**Intermembrane space AAA protease IAP-1 (iap-1) in Neurospora crassa [Q1K519]**

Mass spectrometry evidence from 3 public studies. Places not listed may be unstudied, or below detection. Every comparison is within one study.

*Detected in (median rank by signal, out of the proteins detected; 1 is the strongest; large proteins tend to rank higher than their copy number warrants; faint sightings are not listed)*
- mycelium — no. 1200 of 3600 (1 study)
- cultured cells — no. 1200 of 3200 (2 studies, 1100 to 1300)
- conidia — no. 1300 of 3600 (1 study)